BT_0641 Lipoprotein, Bacteroides thetaiotaomicron

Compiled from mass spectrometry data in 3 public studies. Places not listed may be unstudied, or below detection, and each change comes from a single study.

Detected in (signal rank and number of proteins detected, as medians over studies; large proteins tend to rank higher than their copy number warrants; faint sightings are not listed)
cultured cells  #1000 of 1900 (1 study)

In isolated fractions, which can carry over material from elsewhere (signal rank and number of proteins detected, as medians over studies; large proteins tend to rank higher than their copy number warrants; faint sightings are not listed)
cultured cells, outer membrane vesicles  #48 of 760 (1 study)
cultured cells, membranes  #370 of 3200 (1 study)

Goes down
outer membrane vesicles from cultures of Bacteroides thetaiotaomicron VPI-5482; glucose-6-phosphate dehydrogenase (BT1221) deletion vs wild type: 1.9× (n=5)